## Far1 Fatty acyl-CoA reductase 1, Mus musculus [Q922J9] (entries 1 to 152 of 304)

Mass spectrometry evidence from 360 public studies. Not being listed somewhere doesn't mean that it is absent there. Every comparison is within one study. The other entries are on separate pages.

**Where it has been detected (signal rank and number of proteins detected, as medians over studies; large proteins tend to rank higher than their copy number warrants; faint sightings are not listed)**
  KP-1 cells	rank 430 of 3600 (1 study)
  KPK cells	rank 620 of 3700 (1 study)
  pancreatic cancer cells	rank 910 of 7100 (1 study)
  gastric epithelial cells	rank 740 of 4400 (1 study)
  γδT17 cells	rank 900 of 6100 (1 study)
  N9 microglia	rank 980 of 6300 (1 study)
  IMG microglial cells	rank 1100 of 7700 (2 studies, 920 to 1300)
  T-cell blasts	rank 820 of 4100 (1 study)
  cytotoxic T cells	rank 1000 of 6600 (5 studies, 980 to 1300)
  hematopoietic progenitor cells	rank 1100 of 6600 (1 study)
  granulosa cells	rank 740 of 3200 (1 study)
  NSC-34 cells	rank 1100 of 6300 (1 study)
  lung adenocarcinoma cells	rank 1000 of 5500 (1 study)
  MutuDC cells	rank 1100 of 6400 (1 study)
  primary myoblasts	rank 1000 of 5000 (2 studies, 620 to 1400)
  Neuro-2a cells	rank 1000 of 5200 (4 studies, 890 to 1600)
  activated B cells	rank 1300 of 7800 (2 studies, 960 to 1600)
  LM3 cells	rank 1200 of 5800 (1 study)
  MEF cells	rank 1100 of 5100 (1 study)
  J774A.1 cells	rank 1300 of 5900 (1 study)
  head	rank 1300 of 5800 (1 study)
  AML12 cells	rank 1100 of 4100 (3 studies, 650 to 2200)
  activated CD4+ T cells	rank 1200 of 4600 (2 studies, 940 to 1500)
  CD8+ T cells	rank 1400 of 6500 (14 studies, middle half 1100 to 1900)
  colon epithelium (Mus musculus with Citrobacter rodentium)	rank 1400 of 6300 (1 study)
  RAW264.7 cells (Mus musculus with Streptococcus suis)	rank 960 of 2800 (1 study)
  LLC cells	rank 1300 of 5500 (1 study)
  lung tumor-derived cells	rank 770 of 1800 (1 study)
  activated splenocytes	rank 1300 of 5000 (1 study)
  MPC3 cells	rank 950 of 2500 (1 study)
  tenocytes	rank 1500 of 6200 (1 study)
  immortalized macrophages	rank 1300 of 4900 (1 study)
  Th2 cells	rank 1600 of 7200 (2 studies, 1400 to 1800)
  RIL-175 cells	rank 830 of 1900 (1 study)
  somites	rank 1700 of 7500 (1 study)
  muscle satellite cells	rank 990 of 2700 (1 study)
  anterior presomitic mesoderm	rank 1700 of 7500 (1 study)
  natural killer cells	rank 1300 of 4600 (2 studies, 1200 to 1400)
  MIN6 cells	rank 1800 of 8300 (1 study)
  posterior presomitic mesoderm	rank 1800 of 7400 (1 study)
  Hoxb8-derived macrophages	rank 1500 of 5100 (2 studies)
  bone marrow pro/pre-B cells	rank 1400 of 4200 (1 study)
  B16 cells	rank 1600 of 5600 (1 study)
  macrophages	rank 1600 of 5500 (2 studies, 1400 to 1700)
  embryonic fibroblasts	rank 1600 of 5900 (22 studies, middle half 1300 to 1900)
  intestinal epithelial cells	rank 1800 of 7300 (1 study)
  pluripotent stem cells	rank 1800 of 7000 (1 study)
  fibroblasts	rank 1700 of 6400 (2 studies, 1700 to 1800)
  CT26 cells	rank 1000 of 2100 (1 study)
  NIH-3T3 cells	rank 1500 of 4900 (7 studies, 970 to 2500)
  kidney medullary cells	rank 1400 of 4200 (1 study)
  gastruloids	rank 1600 of 5000 (1 study)
  activated T cells	rank 1100 of 2300 (1 study)
  Pfa1 cells	rank 1400 of 4100 (1 study)
  C2C12 cells	rank 1800 of 6100 (2 studies, 1400 to 2100)
  bone marrow-derived macrophages	rank 1800 of 6100 (9 studies, middle half 1700 to 2900)
  spinal cord macrophages	rank 2100 of 8400 (1 study)
  bone marrow inflammatory monocytes	rank 1900 of 6700 (1 study)
  B cells	rank 1900 of 6500 (3 studies, 1300 to 3500)
  Hoxb8-derived neutrophils	rank 1500 of 3900 (1 study)
  NCU10K cells	rank 1400 of 3600 (1 study)
  podocytes	rank 2100 of 7400 (1 study)
  stomach	rank 2100 of 7700 (3 studies, 1300 to 3500)
  cortical neurons	rank 1800 of 5800 (6 studies, 1600 to 4500)
  forearm bone	rank 1900 of 6400 (1 study)
  leukemia stem cells	rank 1900 of 6100 (2 studies, 1400 to 2400)
  Pfa1 embryonic fibroblasts	rank 1300 of 2800 (1 study)
  RAW264.7 cells	rank 1700 of 5100 (4 studies, 1200 to 2400)
  blood progenitor cells	rank 2200 of 8300 (1 study)
  bone marrow-derived dendritic cells (Mus musculus with Murine coronavirus)	rank 1200 of 2600 (1 study)
  calvaria	rank 1700 of 4600 (1 study)
  Y1 cells	rank 1400 of 3400 (1 study)
  embryonic stem cells	rank 1800 of 5000 (25 studies, middle half 1500 to 1900)
  pancreatic cancer organoids	rank 1800 of 5100 (1 study)
  B16-F10 cells	rank 2200 of 7400 (1 study)
  bone marrow	rank 2000 of 6200 (3 studies, 1400 to 2600)
  embryo	rank 1900 of 5400 (2 studies, 1300 to 2400)
  lymph node T cells	rank 2100 of 7000 (1 study)
  bEnd.3 cells	rank 1900 of 5300 (2 studies, 980 to 2700)
  gonadal white adipocytes	rank 2200 of 7600 (1 study)
  pelvis	rank 2000 of 6100 (1 study)
  blood basophils	rank 1600 of 3700 (1 study)
  bone marrow-derived dendritic cells	rank 1400 of 2900 (2 studies, 1100 to 1700)
  bone marrow monocytes	rank 1700 of 4100 (1 study)
  Th17 cells	rank 1800 of 4600 (2 studies, 1200 to 2300)
  ML-1 cells	rank 2200 of 7000 (1 study)
  neural stem cells	rank 1700 of 4000 (3 studies, 1500 to 2600)
  lymph node fibroblastic reticular cells	rank 1400 of 2800 (1 study)
  spinal cord stem cell cultures	rank 1900 of 4900 (1 study)
  BMA3.1A7 cells	rank 2000 of 5500 (1 study)
  mIMCD-3 cells	rank 1900 of 5100 (2 studies, 1400 to 2500)
  T cells	rank 2100 of 6100 (3 studies, 1100 to 2500)
  back skin dermis	rank 1200 of 1900 (1 study)
  kidney tubules	rank 2200 of 6100 (2 studies, 1800 to 2500)
  full-grown oocytes	rank 1800 of 4200 (1 study)
  colon epithelial cells	rank 1900 of 4700 (5 studies, 1200 to 2700)
  BV-2 cells	rank 2200 of 6200 (3 studies, 1900 to 2800)
  Ba/F3 cells	rank 2000 of 4900 (3 studies, 1400 to 2500)
  CD4+ T cells	rank 2400 of 7100 (6 studies, 1500 to 4000)
  cancer-associated fibroblasts	rank 2100 of 5500 (1 study)
  TtT/GF cells	rank 1300 of 2000 (1 study)
  dorsal root ganglion	rank 2600 of 7900 (3 studies, 2500 to 2700)
  neocortex	rank 2100 of 5100 (1 study)
  colon	rank 2600 of 8200 (4 studies, 1600 to 2700)
  alveolar macrophages	rank 1800 of 4000 (1 study)
  femur	rank 2300 of 6200 (1 study)
  bone marrow neutrophils	rank 1900 of 4000 (3 studies, 1400 to 1900)
  blood myeloid cells	rank 2300 of 6000 (1 study)
  Hoxb8-FL cells	rank 1500 of 2600 (1 study)
  brainstem	rank 1800 of 3300 (1 study)
  AML cells	rank 2300 of 5600 (1 study)
  pre-B cells	rank 1700 of 3000 (2 studies, 1500 to 1800)
  C2C12 myotubes	rank 1900 of 3600 (3 studies, 1200 to 2400)
  Hoxb8 progenitor cells	rank 2200 of 4800 (1 study)
  astrocytes	rank 2500 of 6400 (2 studies, 2200 to 2800)
  cerebral cortex	rank 2700 of 7000 (3 studies, 1800 to 4200)
  colon (Mus musculus with Citrobacter rodentium)	rank 2200 of 4700 (1 study)
  late 1-cell embryo	rank 2300 of 5200 (2 studies, 2300 to 2400)
  cortical cultures (Mus musculus with Human alphaherpesvirus 1)	rank 2100 of 4100 (1 study)
  MII oocytes	rank 2300 of 5200 (2 studies, 2300 to 2400)
  spleen	rank 2700 of 7000 (8 studies, middle half 2600 to 3700)
  spleen B cells	rank 2500 of 5900 (2 studies)
  spermatocytes	rank 2700 of 7000 (1 study)
  pericytes	rank 2400 of 5000 (1 study)
  cortical astrocytes	rank 2700 of 6500 (1 study)
  intestinal organoids	rank 2300 of 4600 (1 study)
  sciatic nerve	rank 2800 of 6700 (4 studies, 1100 to 4400)
  immortalized bone marrow-derived macrophages	rank 2400 of 5100 (3 studies, 1300 to 3000)
  mixed forebrain culture	rank 1900 of 3300 (1 study)
  visceral adipose tissue	rank 3200 of 8700 (1 study)
  preosteoclasts	rank 2600 of 5600 (1 study)
  cortical cultures	rank 2300 of 4200 (1 study)
  primary neurons	rank 3400 of 9200 (1 study)
  kidney	rank 2700 of 5800 (16 studies, middle half 2400 to 3000)
  lung neutrophils	rank 2300 of 4200 (1 study)
  subcutaneous adipose tissue	rank 3400 of 8700 (1 study)
  embryo head	rank 3100 of 7400 (1 study)
  microglia	rank 2900 of 6200 (7 studies, 1500 to 5500)
  E0771 cells	rank 2900 of 6000 (1 study)
  spinal cord	rank 2700 of 5300 (2 studies, 520 to 4900)
  retinal progenitor cells	rank 2600 of 4700 (1 study)
  iKras PDAC cells	rank 2700 of 5100 (1 study)
  heart left ventricle	rank 2700 of 5000 (1 study)
  late 2-cell embryo	rank 2800 of 5200 (2 studies, 2700 to 2800)
  small cell lung cancer cells	rank 2900 of 5700 (1 study)
  GT1-7 cells	rank 2300 of 3700 (1 study)
  glomeruli	rank 3800 of 9700 (1 study)
  CLU177 cells	rank 2500 of 4100 (1 study)
  splenic red pulp macrophages	rank 3200 of 6400 (1 study)
  ovary	rank 3300 of 6900 (2 studies, 2200 to 4400)
  spermatogonia	rank 3400 of 7300 (1 study)
  glomerular endothelial cells	rank 2500 of 4000 (1 study)